**Gallus gallus TKFC – ATP-dependent dihydroxyacetone kinase**

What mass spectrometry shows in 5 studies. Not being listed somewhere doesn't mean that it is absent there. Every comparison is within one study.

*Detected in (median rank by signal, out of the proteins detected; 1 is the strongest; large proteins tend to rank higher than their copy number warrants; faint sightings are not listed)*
  liver	rank 160 of 3300 (2 studies, 120 to 210)
  brain	rank 2600 of 6300 (1 study)
  midbrain	rank 3400 of 5800 (1 study)
  chondrogenic micromass culture	rank 3900 of 5900 (1 study)

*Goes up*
  day 15 vs day 1 of chondrogenic culture, in chondrogenic micromass cultures from chicken embryonic limb bud chondroprogenitor cells: 1.8× (n=3)
  day 6 vs day 1 of chondrogenic culture, in chondrogenic micromass cultures from chicken embryonic limb bud chondroprogenitor cells: 1.9× (n=3)